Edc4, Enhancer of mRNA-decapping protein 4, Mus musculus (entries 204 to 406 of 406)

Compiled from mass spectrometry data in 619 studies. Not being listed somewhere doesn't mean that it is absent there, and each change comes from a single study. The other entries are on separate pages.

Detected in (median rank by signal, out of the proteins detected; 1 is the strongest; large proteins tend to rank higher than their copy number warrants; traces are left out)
  pancreatic cancer cells | no. 2400 of 7100 (1 study)
  Pfa1 embryonic fibroblasts | no. 1300 of 1900 (1 study)
  Hoxb8-derived macrophages | no. 2100 of 5100 (2 studies, 1700 to 2500)
  lens | no. 1600 of 3100 (2 studies, 1500 to 1800)
  cerebellum | no. 2200 of 5700 (8 studies, middle half 1900 to 2600)
  microglia | no. 2300 of 6000 (9 studies, middle half 1900 to 2400)
  Hoxb8-FL cells | no. 1500 of 2600 (1 study)
  primary hepatocytes | no. 2100 of 4900 (2 studies, 1900 to 2300)
  large intestine | no. 2600 of 7300 (1 study)
  pancreatic cancer organoids | no. 2100 of 5100 (1 study)
  peritoneal macrophages | no. 2500 of 6800 (1 study)
  hippocampal CA pyramidal cell layer | no. 1800 of 3800 (1 study)
  heart | no. 1900 of 4200 (18 studies, middle half 1600 to 2100)
  peritoneal mast cells | no. 2100 of 4700 (1 study)
  colon | no. 2000 of 4400 (8 studies, middle half 1900 to 2100)
  right ventricle | no. 2100 of 4900 (3 studies, 2100 to 2300)
  lung neutrophils | no. 1900 of 4000 (2 studies, 1300 to 2500)
  colon (Mus musculus with Citrobacter rodentium) | no. 2100 of 4700 (1 study)
  CT26 cells | no. 1400 of 2100 (1 study)
  GT1-7 cells | no. 1900 of 3700 (1 study)
  cultured microglia | no. 2600 of 7000 (1 study)
  nucleus accumbens | no. 2200 of 5400 (1 study)
  Y1 cells | no. 1800 of 3400 (1 study)
  left atrium | no. 2200 of 5300 (2 studies, 2000 to 2400)
  bone marrow-derived dendritic cells (Mus musculus with Murine coronavirus) | no. 1500 of 2600 (1 study)
  cerebral cortex | no. 2300 of 5600 (10 studies, middle half 1600 to 2700)
  jejunum | no. 2300 of 5400 (3 studies, 1400 to 2700)
  granulosa cells | no. 1800 of 3200 (1 study)
  left ventricle | no. 2200 of 4900 (4 studies, 1900 to 2300)
  nucleus pulposus | no. 2100 of 4300 (1 study)
  skeletal muscle | no. 2000 of 3800 (7 studies, 1500 to 2600)
  prefrontal cortex | no. 2400 of 5600 (4 studies, 1600 to 3300)
  striatum | no. 2400 of 5700 (7 studies, 2000 to 4300)
  cancer-associated fibroblasts | no. 2400 of 5500 (1 study)
  olfactory bulb | no. 2000 of 3600 (3 studies, 1900 to 3600)
  intestinal epithelial cells | no. 2800 of 7300 (1 study)
  sciatic nerve | no. 2700 of 6700 (4 studies, 1300 to 3100)
  muscle | no. 1900 of 3500 (1 study)
  submandibular gland | no. 2100 of 3900 (1 study)
  small intestine epithelium | no. 2200 of 4200 (2 studies, 1600 to 2800)
  brain | no. 2600 of 5800 (32 studies, middle half 1800 to 3100)
  alveolar macrophages | no. 2100 of 4000 (1 study)
  pancreas | no. 2800 of 7000 (3 studies, 410 to 2800)
  midbrain | no. 2400 of 5100 (1 study)
  cardiomyocytes | no. 2600 of 5800 (2 studies, 1800 to 3300)
  intestinal crypts | no. 2100 of 3800 (2 studies, 1700 to 2400)
  intestine | no. 3000 of 7600 (3 studies, 2800 to 3100)
  epididymal white adipose tissue | no. 2700 of 6200 (3 studies, 1600 to 3400)
  liver | no. 2600 of 5700 (56 studies, middle half 2300 to 2900)
  brainstem | no. 2400 of 5000 (2 studies, 2200 to 2700)
  sublingual gland | no. 2200 of 3900 (1 study)
  kidney tubules | no. 2800 of 6100 (2 studies, 2600 to 3000)
  fetal liver HSPCs | no. 2200 of 3800 (1 study)
  brain endothelial cells | no. 2300 of 4300 (5 studies, 1500 to 2800)
  brown adipose tissue | no. 2700 of 5600 (6 studies, 1700 to 3800)
  visceral adipose tissue | no. 3300 of 8700 (1 study)
  hippocampus | no. 2600 of 5000 (23 studies, middle half 2000 to 2900)
  subcutaneous adipose tissue | no. 3400 of 8700 (1 study)
  gonadal white adipocytes | no. 3200 of 7600 (1 study)
  synovial fluid cells | no. 2000 of 3100 (1 study)
  small intestine | no. 2900 of 6000 (2 studies, 2200 to 3500)
  cultured hippocampal neurons | no. 2500 of 4400 (1 study)
  kidney | no. 2700 of 5200 (17 studies, middle half 2000 to 2900)
  hypothalamus | no. 3000 of 6300 (6 studies, 1900 to 4100)
  gastric epithelial cells | no. 2500 of 4400 (1 study)
  splenic red pulp macrophages | no. 3100 of 6400 (1 study)
  subcutaneous white adipose tissue | no. 3000 of 6100 (3 studies, 2900 to 3100)
  muscle-tendon junction | no. 2300 of 3400 (1 study)
  gonadal adipose tissue | no. 3200 of 6400 (1 study)
  adipose tissue | no. 3200 of 6500 (1 study)
  tendon | no. 2500 of 3600 (1 study)
  soleus muscle | no. 2900 of 4900 (4 studies, 1600 to 3100)
  aorta | no. 2900 of 4400 (3 studies, 2300 to 2900)
  cecum | no. 2800 of 4200 (1 study)
  circle of Willis | no. 2800 of 4000 (1 study)
  sperm | no. 3100 of 4700 (2 studies, 2900 to 3300)
  bone marrow inflammatory monocytes | no. 3800 of 6700 (1 study)
  cortical GFP-negative cells | no. 3200 of 4700 (1 study)

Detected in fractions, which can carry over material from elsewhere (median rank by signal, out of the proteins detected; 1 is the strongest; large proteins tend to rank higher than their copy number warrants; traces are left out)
  pluripotent stem cells, chromatin | no. 170 of 5600 (1 study)
  testis, 80S ribosomes | no. 140 of 1400 (1 study)
  epiblast stem cells, chromatin | no. 320 of 4000 (1 study)
  leptotene/zygotene spermatocytes, chromatin | no. 220 of 1700 (1 study)
  neocortex, 80S ribosomes | no. 300 of 2200 (1 study)
  J774 macrophages, light membranes | no. 360 of 3100 (1 study)
  primary myoblasts, cytoplasm | no. 440 of 3800 (1 study)
  mesothelial cells, membranes | no. 550 of 6000 (1 study)
  neocortex, polysomes | no. 370 of 2000 (1 study)
  early differentiated embryonic stem cells, chromatin | no. 570 of 4200 (1 study)
  embryonic stem cells, nuclear extract | no. 470 of 2700 (1 study)
  pancreas, soluble fraction | no. 590 of 4000 (1 study)
  splenic dendritic cells, intracellular compartment | no. 360 of 1500 (1 study)
  small intestinal epithelial cells, membranes | no. 770 of 6400 (1 study)
  embryonic stem cells, cytosol | no. 570 of 3300 (1 study)
  mesothelial cells, cytosol | no. 680 of 4200 (1 study)
  embryonic stem cells, nucleus | no. 780 of 5400 (2 studies, 700 to 870)
  frontal cortex, synaptosomes | no. 590 of 3000 (1 study)
  embryonic stem cells, chromatin | no. 650 of 3400 (4 studies, 480 to 2000)
  pachytene/diplotene/diakinesis spermatocytes, chromatin | no. 540 of 2000 (1 study)
  small intestinal epithelial cells, cytosol | no. 870 of 4900 (1 study)
  cortical neurons, membranes | no. 590 of 2100 (1 study)
  iKras PDAC cells, RNA-bound proteins (OOPS interface) | no. 610 of 2200 (1 study)
  C2C12 cells, nucleus | no. 1000 of 5800 (1 study)
  embryonic fibroblasts, membranes | no. 820 of 3700 (1 study)
  heart left ventricle, soluble fraction | no. 870 of 3800 (1 study)
  E0771 LM2 cells, plasma membrane | no. 910 of 3300 (1 study)
  embryonic stem cells, mitotic chromosomes | no. 890 of 3100 (1 study)
  brain endothelial cells, extracellular vesicles | no. 1200 of 4900 (1 study)
  stem cells, chromatin | no. 1100 of 4300 (1 study)
  liver, membranes | no. 1000 of 3500 (1 study)
  cerebral cortex, synaptoneurosomes | no. 1700 of 8600 (1 study)
  hepatic stellate cells, membranes | no. 1200 of 3900 (1 study)
  bone marrow, membranes | no. 1800 of 8500 (1 study)
  C2C12 cells, cytoplasm | no. 1700 of 6900 (1 study)
  brain microvessels, microvascular fragments | no. 2000 of 9100 (1 study)
  heart, membranes | no. 1400 of 4900 (1 study)
  bone marrow, cytoplasm | no. 2000 of 7300 (1 study)

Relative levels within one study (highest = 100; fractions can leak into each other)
  thymus 100, spleen 37, lung 8
  BV-2 cells 100, cultured microglia 85, microglia 40
  bone marrow 100, spleen 98, small intestine 92, stomach 88, down to heart 44
  dorsal root ganglion 100, paw skin 75, sciatic nerve 54, dorsal spinal cord 29
  fractions of neural stem cells: cytosol 100, whole 64, nucleus 39

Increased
  Pam3CSK4 (100 ng/mL, 6 h) vs untreated — immortalized bone-marrow-derived macrophages from mice — 1.5x (n=3)
  Ndufs4 knockout vs non-targeting control — allograft tumors of mouse melanoma cells grown in C57BL/6 mice — 1.4x (n=4)
  postnatal day 5 vs day 2 — oocytes isolated from mouse ovaries — 2.1x (n=6)
  Ube2h conditional knockout vs wild type — sorted blood reticulocytes of mice — 1.3x (n=3)
  Ube2h conditional knockout (Vav1-Cre) vs wild type — sorted blood reticulocytes of mice — 1.4x (n=3)
  Maea conditional knockout (Vav1-Cre) vs wild type — sorted blood reticulocytes of mice — 1.6x (n=2)
  activated (CD11a-positive) vs control (CD11a-negative) CD4+ T cells, in P2rx7 knockout mice — flow-sorted splenic CD4+ T cells from Plasmodium chabaudi-infected mice at day 6 of infection — 1.6x (n=3)

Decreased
  blastocyst vs full-grown oocyte — blastocysts from C57BL/6J female x PWK/PhJ male mice, cultured in vitro from 8-cell embryos vs full-grown oocytes of C57BL/6J female mice — 2.3x (n=2)
  mTOR inhibitor (5 days) vs normal E4.5 — single pre-implantation mouse embryos — 1.9x (n=4)
  4 weeks vs 1 week of age — brain of C57BL/6J mice — 1.9x (n=9)
  sorafenib vs DMSO — C2C12 mouse myotubes — 1.6x (n=3)
  heterozygous Chchd10 mutant knock-in vs wild type — heart tissue of mice — 1.4x (n=4)
  6-AN/Cys@ZIF-8 (24 h) vs untreated — mouse Hepa1-6 hepatoma cells — 1.6x (n=4)
  4 weeks vs 1 week of age — kidney of C57BL/6J mice — 1.7x (n=10)
  Slc33a1 knockout with empty vector vs Slc33a1 cDNA add-back — Slc33a1 knockout KPK mouse lung cancer cells — 1.3x (n=3)
  IgE and IL-4 vs untreated — cultured primary mouse mast cells — 1.8x (n=4)
  day 21 vs day 7 of osteogenic differentiation — matrix vesicles isolated from extracellular matrix of MC3T3-E1 mouse osteoblast cultures — 4.8x (n=3)
  valinomycin with oleic acid vs valinomycin alone — mouse NIH-3T3 fibroblasts — 1.6x (n=3)
  round spermatids vs late diplotene spermatocytes — sorted male germ cells from mouse testis — 1.6x (n=3)
  human aromatase overexpression (AROM+) vs wild type — testis of 11-month-old male mice — 1.6x (n=3)
  NHWD870 (4 mg/kg, 3 weeks) vs untreated — testis of six-week-old male C57 mice — 1.3x (n=3)

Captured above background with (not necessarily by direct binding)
  CD5-OST pull-down vs wild-type control pull-down, anti-CD3 and anti-CD4 stimulation for 300 s — Strep-Tactin pull-downs from short-term expanded primary CD4+ T cells of mice — quantified only in CD5 300 s (n=3)
  AP-2 alpha immunoprecipitation vs control IgG immunoprecipitation — anti-AP-2 alpha and control IgG immunoprecipitates from cerebellum of 8-week-old wild-type mice — quantified only in AP-2 alpha IP (n=4)
  BirA*-Roquin-1 pull-down vs BirA* alone — streptavidin pull-downs of BirA*-fusion proximity labeling in mouse embryonic fibroblasts (MEFs) — 3.2x (n=4)
  HDAC1-FLAG pull-down vs control pull-down — anti-FLAG pull-downs from mouse embryonic fibroblasts — 2.1x (n=4)
  FLAG-Eif4a2 isoform 1 pull-down vs empty FLAG vector — anti-FLAG pull-downs from Eif4a2-knockout mouse embryonic stem cells — 11x (n=3)
  FLAG-Eif4a2 PTC pull-down vs empty FLAG vector — anti-FLAG pull-downs from Eif4a2-knockout mouse embryonic stem cells — 5x (n=3)
  KLF5 antibody pull-down vs IgG control — anti-KLF5 and control IgG immunoprecipitations from mouse E14 embryonic stem cells — 7.6x (n=3)
  wild-type SFPQ pull-down vs empty vector — co-immunoprecipitations from mouse N2A cells expressing HA-tagged human SFPQ variants or empty vector — 2.4x (n=4)
  altSFPQ pull-down vs empty vector — co-immunoprecipitations from mouse N2A cells expressing HA-tagged human SFPQ variants or empty vector — 2.6x (n=4)
  NLS-truncated SFPQ pull-down vs empty vector — co-immunoprecipitations from mouse N2A cells expressing HA-tagged human SFPQ variants or empty vector — 2.4x (n=4)
  Hic-5-BirA* pull-down vs BirA* empty vector pull-down — streptavidin pull-downs of nuclear fractions from mouse squamous cell carcinoma cells expressing FAK — quantified only in Hic-5-BirA* (n=3)
  KLF5 antibody pull-down vs IgG control — anti-KLF5 and control IgG immunoprecipitations from mouse trophoblast stem cells — 21x (n=3)

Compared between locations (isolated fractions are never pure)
  brain capillary fraction vs whole brain lysate — Mus musculus — 1.9x higher (n=4)
  isolated brain endothelial cells vs full brain tissue — Mus musculus — 1.6x higher (n=4)
  dentate gyrus granule cells vs CA pyramidal cells — Mus musculus — 2.4x higher (n=2)
  dorsal spinal cord vs dorsal root ganglia — Mus musculus — 3.4x lower (n=6)
  kidney vs liver, ZT4 — Mus musculus nuclear extract — 1.9x lower (n=3)
  nucleus vs whole cell input — mouse neural stem cells — 1.6x lower (n=4)
  nucleus vs cytosol — mouse neural stem cells — 2.6x lower (n=4)
  outer nuclear layer vs photoreceptor segments, in control mice — Mus musculus — 1.8x lower (n=6)
  exosomes vs parental cell lysate — Mus musculus T-cell blasts — 3.8x lower (n=3)
  exosomes vs parental cell lysate — Mus musculus T-cell blasts — 4.6x lower (n=3)
  thymus vs spleen — Mus musculus — 2.2x higher (n=3)

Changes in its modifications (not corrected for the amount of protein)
  S3 phosphorylation (Q3UJB9): 72 h of epiblast-like cell induction vs untreated — mouse embryonic stem cells (E14TG2a) differentiated towards epiblast-like cells — 2.9x lower (n=4)
  S486 phosphorylation (Q3UJB9): 6 h of epiblast-like cell induction vs untreated — mouse embryonic stem cells (E14TG2a) differentiated towards epiblast-like cells — 5.8x lower (n=4)
  S486 phosphorylation (Q3UJB9): 24 h of epiblast-like cell induction vs untreated — mouse embryonic stem cells (E14TG2a) differentiated towards epiblast-like cells — 13x lower (n=4)
  S486 phosphorylation (Q3UJB9): 72 h of epiblast-like cell induction vs untreated — mouse embryonic stem cells (E14TG2a) differentiated towards epiblast-like cells — 21x lower (n=4)
  S486 phosphorylation (Q3UJB9): 4OHT induction of cRAF-ErT2 (2 h) vs non-induced, both with DMSO — Erk1-knockout, Erk2-null mouse embryonic stem cells expressing analogue-sensitive Erk2 Q103A and inducible cRAF-ErT2 — 1.9x lower (n=3)
  S491 phosphorylation (Q3UJB9): 24 h of epiblast-like cell induction vs untreated — mouse embryonic stem cells (E14TG2a) differentiated towards epiblast-like cells — 12x lower (n=4)
  S491 phosphorylation (Q3UJB9): 72 h of epiblast-like cell induction vs untreated — mouse embryonic stem cells (E14TG2a) differentiated towards epiblast-like cells — 23x lower (n=4)
  S583 phosphorylation (Q3UJB9): chronic insulin vs untreated, both insulin-stimulated — mouse 3T3-L1 adipocytes differentiated in culture — 5.9x lower (n=4)
  S583 phosphorylation (Q3UJB9): dexamethasone vs untreated, both insulin-stimulated — mouse 3T3-L1 adipocytes differentiated in culture — 7.2x lower (n=4)
  S6 phosphorylation (Q3UJB9): 1 h of epiblast-like cell induction vs untreated — mouse embryonic stem cells (E14TG2a) differentiated towards epiblast-like cells — 7.8x lower (n=4)
  S6 phosphorylation (Q3UJB9): 72 h of epiblast-like cell induction vs untreated — mouse embryonic stem cells (E14TG2a) differentiated towards epiblast-like cells — 4.1x lower (n=4)
  S680 phosphorylation (Q3UJB9): p38a deletion (4-hydroxytamoxifen) vs ethanol vehicle — mouse mammary tumour cells with a conditional p38a (Mapk14) allele, SILAC-labelled cultures, phosphopeptide-enriched — 4.8x higher (n=7)
  S680 phosphorylation (Q3UJB9): BVD-523 vs no inhibitor, Erk1 R84S, day 3 — mouse NIH3T3 cell clones stably expressing human Erk1 — 2.6x lower (n=3)
  S683 phosphorylation (Q3UJB9): 1 h of epiblast-like cell induction vs untreated — mouse embryonic stem cells (E14TG2a) differentiated towards epiblast-like cells — 9.4x lower (n=4)
  S712 phosphorylation (Q3UJB9): 1 h of epiblast-like cell induction vs untreated — mouse embryonic stem cells (E14TG2a) differentiated towards epiblast-like cells — 4.2x lower (n=4)
  S712 phosphorylation (Q3UJB9): 72 h of epiblast-like cell induction vs untreated — mouse embryonic stem cells (E14TG2a) differentiated towards epiblast-like cells — 4.6x lower (n=4)
  S727 phosphorylation (Q3UJB9): dexamethasone vs untreated, both unstimulated — mouse 3T3-L1 adipocytes differentiated in culture — 1.6x lower (n=4)
  S727 phosphorylation (Q3UJB9): JAK2 V617F vs wild-type JAK2, both untreated — mouse Ba/F3 pro-B cells expressing JAK2 — 1.8x lower (n=4)
  S727 phosphorylation (Q3UJB9): 72 h of epiblast-like cell induction vs untreated — mouse embryonic stem cells (E14TG2a) differentiated towards epiblast-like cells — 2.1x lower (n=4)
  S727 phosphorylation (Q3UJB9): Fgfr2 lacking exon 18 overexpression vs GFP — mouse NMuMG mammary epithelial cells stably expressing the indicated construct — 1.8x higher (n=4)
  S745 phosphorylation (Q3UJB9): dexamethasone vs untreated, both unstimulated — mouse 3T3-L1 adipocytes differentiated in culture — 1.9x lower (n=4)
  S745 phosphorylation (Q3UJB9): JAK2 V617F vs wild-type JAK2, both untreated — mouse Ba/F3 pro-B cells expressing JAK2 — 1.6x lower (n=4)
  S745 phosphorylation (Q3UJB9): ruxolitinib and EPO vs EPO alone, wild-type JAK2 — mouse Ba/F3 pro-B cells expressing JAK2 — 1.9x higher (n=4)
  S796 phosphorylation (Q3UJB9): chronic insulin vs untreated, both insulin-stimulated — mouse 3T3-L1 adipocytes differentiated in culture — 4.8x higher (n=4)
  S796 phosphorylation (Q3UJB9): dexamethasone vs untreated, both insulin-stimulated — mouse 3T3-L1 adipocytes differentiated in culture — 5.1x higher (n=4)
  S849 phosphorylation (Q3UJB9): JAK2 V617F vs wild-type JAK2, both untreated — mouse Ba/F3 pro-B cells expressing JAK2 — quantified only in V617F untreated (n=4)
  S849 phosphorylation (Q3UJB9): ruxolitinib and EPO vs EPO alone, wild-type JAK2 — mouse Ba/F3 pro-B cells expressing JAK2 — quantified only in WT RUX+EPO (n=4)
  S849 phosphorylation (Q3UJB9): 72 h of epiblast-like cell induction vs untreated — mouse embryonic stem cells (E14TG2a) differentiated towards epiblast-like cells — 4.4x lower (n=4)
  S849 phosphorylation (Q3UJB9): etoposide (0.5 µM, 4 h) vs untreated — mouse embryonic stem cells grown in SILAC medium — 2.1x lower (n=2)
  S849 phosphorylation (Q3UJB9): high KCl (56 mM, 5 min) vs low KCl (5.6 mM, 5 min) — cultured hippocampal neurons from mouse embryos (DIV21) — 1.4x lower (n=4)
  S849 phosphorylation (Q3UJB9): 450 mOsm/l medium vs 350 mOsm/l control, both at 37 °C — quiescent primary lung fibroblasts from mice, grown to confluence in culture — 1.5x lower (n=2)
  S849 phosphorylation (Q3UJB9): day 3 vs day 1 after plating, Erk1 R84H — mouse NIH3T3 cell clones stably expressing human Erk1 — 2.7x lower (n=3)
  S849 phosphorylation (Q3UJB9): day 3 vs day 1 after plating, Erk1 R84S — mouse NIH3T3 cell clones stably expressing human Erk1 — 2.5x lower (n=3)
  S884 phosphorylation (Q3UJB9): 450 mOsm/l medium vs 350 mOsm/l control, both at 37 °C — quiescent primary lung fibroblasts from mice, grown to confluence in culture — 1.7x higher (n=2)
  S892 phosphorylation (Q3UJB9): 32 °C vs 37 °C, both in 350 mOsm/l medium — quiescent primary lung fibroblasts from mice, grown to confluence in culture — 1.8x lower (n=2)
  S919 phosphorylation (Q3UJB9): 4OHT induction of cRAF-ErT2 (2 h) vs non-induced, both with DMSO — Erk1-knockout, Erk2-null mouse embryonic stem cells expressing analogue-sensitive Erk2 Q103A and inducible cRAF-ErT2 — 1.7x lower (n=3)
  T489 phosphorylation (Q3UJB9): 1 h of epiblast-like cell induction vs untreated — mouse embryonic stem cells (E14TG2a) differentiated towards epiblast-like cells — 3.6x lower (n=4)
  T489 phosphorylation (Q3UJB9): 72 h of epiblast-like cell induction vs untreated — mouse embryonic stem cells (E14TG2a) differentiated towards epiblast-like cells — quantified only in 0 min (n=4)